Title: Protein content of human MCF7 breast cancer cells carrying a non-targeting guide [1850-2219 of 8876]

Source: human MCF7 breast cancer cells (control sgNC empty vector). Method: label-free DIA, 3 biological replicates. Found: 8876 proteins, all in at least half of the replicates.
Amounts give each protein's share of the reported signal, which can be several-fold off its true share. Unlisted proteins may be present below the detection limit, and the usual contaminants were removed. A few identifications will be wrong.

CHMP5 [Q9NZZ3]: 86 ppm; OGT [O15294]: 86 ppm; MT-ND1 [P03886]: 86 ppm; PPP5C [P53041]: 86 ppm; RECQL [P46063]: 86 ppm; NDRG3 [Q9UGV2]: 85 ppm; AGPAT2 [O15120]: 85 ppm; ITPR3 [Q14573]: 85 ppm; SRPRA [P08240]: 85 ppm; cDNA FLJ31479 fis, clone NT2NE2001634, moderately similar to NADH-UBIQUINONE OXIDOREDUCTASE 9 KD SUBUNIT (Q96DP0): 85 ppm; DDX47 [Q9H0S4]: 85 ppm; UTP14A [Q9BVJ6]: 85 ppm; BAZ1A [Q9NRL2]: 85 ppm; MAP2K1 [Q02750]: 85 ppm; DNAJC19 [Q96DA6]: 85 ppm.
SEC24B [O95487]: 84 ppm; PDE12 [Q6L8Q7]: 84 ppm; SAMHD1 [Q9Y3Z3]: 84 ppm; PCYOX1 [Q9UHG3]: 84 ppm; PYM1 [Q9BRP8]: 84 ppm; DHTKD1 [Q96HY7]: 84 ppm; RDH11 [Q8TC12]: 84 ppm; MTHFD1L [Q6UB35]: 84 ppm; SLC30A1 [Q9Y6M5]: 84 ppm; MEMO1 [Q9Y316]: 84 ppm; FAM241B [Q96D05]: 84 ppm; ALMS1 [Q8TCU4]: 84 ppm; MMGT1 [Q8N4V1]: 84 ppm; USO1 [O60763]: 84 ppm; FXR1 [P51114]: 84 ppm.
UTP23 [Q9BRU9]: 84 ppm; RAB3A [P20336]: 83 ppm; GTF2F2 [P13984]: 83 ppm; MRPL22 [Q9NWU5]: 83 ppm; SH3BGRL3 [Q9H299]: 83 ppm; PYCR3 [Q53H96]: 83 ppm; DCTN1 [Q14203]: 83 ppm; MTRF1 [O75570]: 83 ppm; CUL3 [Q13618]: 83 ppm; BCL7C [Q8WUZ0]: 83 ppm; PLD3 [Q8IV08]: 83 ppm; POLR1G [O15446]: 83 ppm; QPRT [Q15274]: 82 ppm; ENOPH1 [Q9UHY7]: 82 ppm; NDUFA10 [O95299]: 82 ppm.
ASMTL [O95671]: 82 ppm; S100A4 [P26447]: 82 ppm; CTSA [P10619]: 82 ppm; AKR1A1 [P14550]: 82 ppm; TMEM192 [Q8IY95]: 82 ppm; MPST [P25325]: 82 ppm; MRPL4 [Q9BYD3]: 82 ppm; TM7SF2 [O76062]: 82 ppm; GGH [Q92820]: 82 ppm; SMARCA4 [P51532]: 82 ppm; SPG21 [Q9NZD8]: 82 ppm; NIFK [Q9BYG3]: 82 ppm; CWF19L1 [Q69YN2]: 82 ppm; NUP85 [Q9BW27]: 82 ppm; STX4 [Q12846]: 82 ppm.
SERPINB6 [P35237]: 81 ppm; PRPS2 [P11908]: 81 ppm; GMDS [O60547]: 81 ppm; QSOX2 [Q6ZRP7]: 81 ppm; NDUFAF2 [Q8N183]: 81 ppm; GALNT3 [Q14435]: 81 ppm; TSC22D4 [Q9Y3Q8]: 81 ppm; LAS1L [Q9Y4W2]: 81 ppm; YES1 [P07947]: 81 ppm; PPP1CC [P36873]: 81 ppm; GGA1 [Q9UJY5]: 81 ppm; TMEM165 [Q9HC07]: 81 ppm; SDSL [Q96GA7]: 81 ppm; KDM1A [O60341]: 81 ppm; XPO7 [Q9UIA9]: 81 ppm.
MRPS25 [P82663]: 81 ppm; CTNNB1 [P35222]: 80 ppm; BCAS3 [Q9H6U6]: 80 ppm; PPP6C [O00743]: 80 ppm; MAN2B1 [O00754]: 80 ppm; SQLE [Q14534]: 80 ppm; ZNF638 [Q14966]: 80 ppm; ARID4A [P29374]: 80 ppm; PRC1 [O43663]: 80 ppm; AKAP9 [Q99996]: 80 ppm; TEX10 [Q9NXF1]: 80 ppm; TOM1L2 [Q6ZVM7]: 80 ppm; CSNK2A1 [P68400]: 80 ppm; NOL6 [Q9H6R4]: 80 ppm; ATP6V1B2 [P21281]: 80 ppm.
SCARB1 [Q8WTV0]: 80 ppm; ABCC4 [O15439]: 80 ppm; LSM2 [Q9Y333]: 79 ppm; STX16 [O14662]: 79 ppm; ISCU [Q9H1K1]: 79 ppm; CCDC134 [Q9H6E4]: 79 ppm; TBL3 [Q12788]: 79 ppm; GET4 [Q7L5D6]: 79 ppm; TMT1A [Q9H8H3]: 79 ppm; SERPINB1 [P30740]: 79 ppm; CCND1 [P24385]: 79 ppm; NDUFB5 [O43674]: 79 ppm; HTATSF1 [O43719]: 79 ppm; DCTN3 [O75935]: 79 ppm; ITGA2 [P17301]: 79 ppm.
ETHE1 [O95571]: 79 ppm; NSUN4 [Q96CB9]: 79 ppm; DDX24 [Q9GZR7]: 79 ppm; MICAL1 [Q8TDZ2]: 79 ppm; ATXN7L3B [Q96GX2]: 79 ppm; PSAT1 [Q9Y617]: 79 ppm; MRPL19 [P49406]: 78 ppm; NELFB [Q8WX92]: 78 ppm; TM9SF4 [Q92544]: 78 ppm; BPTF [Q12830]: 78 ppm; USP39 [Q53GS9]: 78 ppm; NDUFB7 [P17568]: 78 ppm; HMOX1 [P09601]: 78 ppm; FAM3C [Q92520]: 78 ppm; LCLAT1 [Q6UWP7]: 78 ppm.
RCOR1 [Q9UKL0]: 78 ppm; PPFIBP1 [Q86W92]: 78 ppm; ALG5 [Q9Y673]: 78 ppm; TBC1D22A [Q8WUA7]: 78 ppm; SMC4 [Q9NTJ3]: 78 ppm; SYNGR1 [O43759]: 78 ppm; LARP1 [Q6PKG0]: 78 ppm; IK [Q13123]: 77 ppm; DAZAP1 [Q96EP5]: 77 ppm; GRB2 [P62993]: 77 ppm; GOLGA5 [Q8TBA6]: 77 ppm; NUP133 [Q8WUM0]: 77 ppm; GTF3C3 [Q9Y5Q9]: 77 ppm; L1CAM [P32004]: 77 ppm; RBM22 [Q9NW64]: 77 ppm.
UBXN1 [Q04323]: 77 ppm; LARP7 [Q4G0J3]: 77 ppm; ZFPL1 [O95159]: 77 ppm; GAA [P10253]: 77 ppm; VWA8 [A3KMH1]: 77 ppm; MYEF2 [Q9P2K5]: 77 ppm; ETFDH [Q16134]: 77 ppm; PLAA [Q9Y263]: 77 ppm; SYNJ2BP [P57105]: 77 ppm; ACTL6A [O96019]: 77 ppm; CLDN3 [O15551]: 77 ppm; LEO1 [Q8WVC0]: 77 ppm; CSTF2 [P33240]: 76 ppm; ADNP [Q9H2P0]: 76 ppm; CDC42EP1 [Q00587]: 76 ppm.
ATAD2 [Q6PL18]: 76 ppm; CISD2 [Q8N5K1]: 76 ppm; GNL3 [Q9BVP2]: 76 ppm; ABHD16A [O95870]: 76 ppm; MCAT [Q8IVS2]: 76 ppm; PREP [P48147]: 76 ppm; NDUFA12 [Q9UI09]: 76 ppm; TOMM34 [Q15785]: 76 ppm; FAM98A [Q8NCA5]: 76 ppm; PPIE [Q9UNP9]: 76 ppm; NAA10 [P41227]: 76 ppm; NDC1 [Q9BTX1]: 76 ppm; SLC4A2 [P04920]: 76 ppm; PPP3R1 [P63098]: 75 ppm; POLR2A [P24928]: 75 ppm.
SLC12A9 [Q9BXP2]: 75 ppm; NDUFS5 [O43920]: 75 ppm; PPP2R5E [Q16537]: 75 ppm; SH3BP1 [Q9Y3L3]: 75 ppm; VAV2 [P52735]: 75 ppm; PSMD5 [Q16401]: 75 ppm; OGDH [Q02218]: 75 ppm; PHC3 [Q8NDX5]: 75 ppm; ACSL1 [P33121]: 75 ppm; RBM12B [Q8IXT5]: 75 ppm; FAM177A1 [Q8N128]: 75 ppm; SCYL1 [Q96KG9]: 75 ppm; ITGA5 [P08648]: 75 ppm; CREB1 [P16220]: 75 ppm; SHMT1 [P34896]: 75 ppm.
DCTN2 [Q13561]: 75 ppm; BOLA1 [Q9Y3E2]: 75 ppm; RAF1 [P04049]: 75 ppm; NFS1 [Q9Y697]: 75 ppm; PRUNE1 [Q86TP1]: 75 ppm; PUS1 [Q9Y606]: 75 ppm; THUMPD3 [Q9BV44]: 74 ppm; B4GALT1 [P15291]: 74 ppm; MTA3 [Q9BTC8]: 74 ppm; RETSAT [Q6NUM9]: 74 ppm; ATP5MJ [P56378]: 74 ppm; RNF2 [Q99496]: 74 ppm; UQCRH [P07919]: 74 ppm; NDUFB6 [O95139]: 74 ppm; CUL4B [Q13620]: 74 ppm.
TBL1XR1 [Q9BZK7]: 74 ppm; RSL24D1 [Q9UHA3]: 74 ppm; SNW1 [Q13573]: 74 ppm; SLC67A1 [Q96BI1]: 74 ppm; ATP6V1C1 [P21283]: 74 ppm; HIKESHI [Q53FT3]: 74 ppm; INF2 [Q27J81]: 74 ppm; MRPL44 [Q9H9J2]: 74 ppm; MT-CO2 [P00403]: 74 ppm; DNAJC10 [Q8IXB1]: 74 ppm; SELENOO [Q9BVL4]: 74 ppm; PGM2 [Q96G03]: 73 ppm; HEATR6 [Q6AI08]: 73 ppm; OCIAD1 [Q9NX40]: 73 ppm; LARP4B [Q92615]: 73 ppm.
TBL2 [Q9Y4P3]: 73 ppm; SEPHS2 [Q99611]: 73 ppm; STAM [Q92783]: 73 ppm; NDUFA9 [Q16795]: 73 ppm; SUCLA2 [Q9P2R7]: 73 ppm; CPSF4 [O95639]: 73 ppm; DIABLO [Q9NR28]: 73 ppm; TAF9 [Q16594]: 73 ppm; cDNA FLJ14554 fis, clone NT2RM2001839, highly similar to Calumenin (B3KNG6): 73 ppm; CERS4 [Q9HA82]: 73 ppm; MPG [P29372]: 73 ppm; BCAR1 [P56945]: 73 ppm; VTA1 [Q9NP79]: 73 ppm; LNPK [Q9C0E8]: 73 ppm; BABAM2 [Q9NXR7]: 73 ppm.
TRUB1 [Q8WWH5]: 73 ppm; EXOC3 [O60645]: 72 ppm; CRK [P46108]: 72 ppm; DHX30 [Q7L2E3]: 72 ppm; CRELD1 [Q96HD1]: 72 ppm; QKI [Q96PU8]: 72 ppm; SMAP [O00193]: 72 ppm; CELF1 [Q92879]: 72 ppm; DYNLT1 [P63172]: 72 ppm; ASPH [Q12797]: 72 ppm; VASP [P50552]: 72 ppm; NCSTN [Q92542]: 72 ppm; LPCAT1 [Q8NF37]: 72 ppm; FAM83H [Q6ZRV2]: 72 ppm; MAK16 [Q9BXY0]: 72 ppm.
PSMG3 [Q9BT73]: 72 ppm; LMAN2L [Q9H0V9]: 72 ppm; LYAR [Q9NX58]: 72 ppm; GBF1 [Q92538]: 72 ppm; ABI2 [Q9NYB9]: 72 ppm; COIL [P38432]: 72 ppm; SNX2 [O60749]: 72 ppm; ENSA [O43768]: 72 ppm; SARS2 [Q9NP81]: 72 ppm; CNOT2 [Q9NZN8]: 72 ppm; ALCAM [Q13740]: 72 ppm; LIG3 [P49916]: 72 ppm; HARS2 [P49590]: 72 ppm; RAP1GAP [P47736]: 71 ppm; MTA1 [Q13330]: 71 ppm.
CENPC [Q03188]: 71 ppm; TUSC3 [Q13454]: 71 ppm; DTYMK [P23919]: 71 ppm; SUPT5H [O00267]: 71 ppm; NHERF2 [Q15599]: 71 ppm; CCAR1 [Q8IX12]: 71 ppm; NOL11 [Q9H8H0]: 71 ppm; NIBAN2 [Q96TA1]: 71 ppm; TRA2A [Q13595]: 71 ppm; SCAF1 [Q9H7N4]: 71 ppm; RBBP6 [Q7Z6E9]: 71 ppm; PDCD11 [Q14690]: 71 ppm; ZNF622 [Q969S3]: 71 ppm; CRNKL1 [Q9BZJ0]: 71 ppm; NUCB1 [Q02818]: 71 ppm.
EML2 [O95834]: 71 ppm; CTNNBL1 [Q8WYA6]: 71 ppm; BYSL [Q13895]: 71 ppm; AP1G2 [O75843]: 71 ppm; PWP1 [Q13610]: 70 ppm; UCK2 [Q9BZX2]: 70 ppm; ESRP2 [Q9H6T0]: 70 ppm; NDUFB3 [O43676]: 70 ppm; FAM83B [Q5T0W9]: 70 ppm; NCOA3 [Q9Y6Q9]: 70 ppm; C17orf75 [Q9HAS0]: 70 ppm; ADRM1 [Q16186]: 70 ppm; EPS15L1 [Q9UBC2]: 70 ppm; MRPL58 [Q14197]: 70 ppm; RBMS1 [P29558]: 70 ppm.
SLC25A4 [P12235]: 70 ppm; GSN [P06396]: 70 ppm; NELFA [Q9H3P2]: 70 ppm; OSBPL8 [Q9BZF1]: 70 ppm; MTFP1 [Q9UDX5]: 70 ppm; STAG1 [Q8WVM7]: 70 ppm; SNAPIN [O95295]: 70 ppm; ARFIP2 [P53365]: 70 ppm; AP4E1 [Q9UPM8]: 70 ppm; NDUFS6 [O75380]: 70 ppm; MFSD3 [Q96ES6]: 70 ppm; PLCG1 [P19174]: 70 ppm; MT1X [P80297]: 69 ppm; CNOT1 [A5YKK6]: 69 ppm; COG7 [P83436]: 69 ppm.
MRPS18A [Q9NVS2]: 69 ppm; MOB1A [Q9H8S9]: 69 ppm; ERLIN1 [O75477]: 69 ppm; VPS35 [Q96QK1]: 69 ppm; DYNLL1 [P63167]: 69 ppm; SPINT1 [O43278]: 69 ppm; GOLGA2 [Q08379]: 69 ppm; CSNK1G3 [Q9Y6M4]: 69 ppm; SLC33A1 [O00400]: 69 ppm; SELENOT [P62341]: 69 ppm; NECAP1 [Q8NC96]: 69 ppm; SRPK1 [Q96SB4]: 69 ppm; MAP1S [Q66K74]: 69 ppm; MRPL47 [Q9HD33]: 69 ppm; ARK2N [Q96B23]: 69 ppm.
ZCCHC8 [Q6NZY4]: 69 ppm; ZNF668 [Q96K58]: 69 ppm; RPIA [P49247]: 69 ppm; GPATCH4 [Q5T3I0]: 69 ppm; KIAA1217 [Q5T5P2]: 69 ppm; ACY1 [Q03154]: 69 ppm; BTAF1 [O14981]: 69 ppm; NAGLU [P54802]: 68 ppm; GPKOW [Q92917]: 68 ppm; OSTF1 [Q92882]: 68 ppm; DFFA [O00273]: 68 ppm; SMC2 [O95347]: 68 ppm; PAPSS1 [O43252]: 68 ppm; ALG12 [Q9BV10]: 68 ppm; NUP107 [P57740]: 68 ppm.
ABCD1 [P33897]: 68 ppm; RHEB [Q15382]: 68 ppm; RRM2B [Q7LG56]: 68 ppm; PPP4R2 [Q9NY27]: 68 ppm; LLGL2 [Q6P1M3]: 68 ppm; CRABP1 [P29762]: 68 ppm; NFKB2 [Q00653]: 68 ppm; TCEA1 [P23193]: 68 ppm; CANT1 [Q8WVQ1]: 68 ppm; PPP1R13L [Q8WUF5]: 68 ppm; DCTN4 [Q9UJW0]: 68 ppm; ARHGEF7 [Q14155]: 68 ppm; STRN [O43815]: 68 ppm; MB2 [Q9HC85]: 68 ppm; LUC7L3 [O95232]: 68 ppm.
MRPL53 [Q96EL3]: 68 ppm; ARMC10 [Q8N2F6]: 68 ppm; ATF7IP [Q6VMQ6]: 67 ppm; STK3 [Q13188]: 67 ppm; NHLRC2 [Q8NBF2]: 67 ppm; RABGGTA [Q92696]: 67 ppm; CDC123 [O75794]: 67 ppm; NCOA5 [Q9HCD5]: 67 ppm; FLII [Q13045]: 67 ppm; NUP37 [Q8NFH4]: 67 ppm; IMPA1 [P29218]: 67 ppm; POLR2E [P19388]: 67 ppm; ACBD3 [Q9H3P7]: 67 ppm; HLA-C [P10321]: 67 ppm; WASHC5 [Q12768]: 67 ppm.
GOLGA3 [Q08378]: 67 ppm; PUS7 [Q96PZ0]: 67 ppm; GIPC1 [O14908]: 67 ppm; AARS2 [Q5JTZ9]: 67 ppm; GMPPA [Q96IJ6]: 67 ppm; SLC25A12 [O75746]: 67 ppm; GAK [O14976]: 67 ppm; MDC1 [Q14676]: 67 ppm; ATP6V1F [Q16864]: 67 ppm; LGALS3BP [Q08380]: 66 ppm.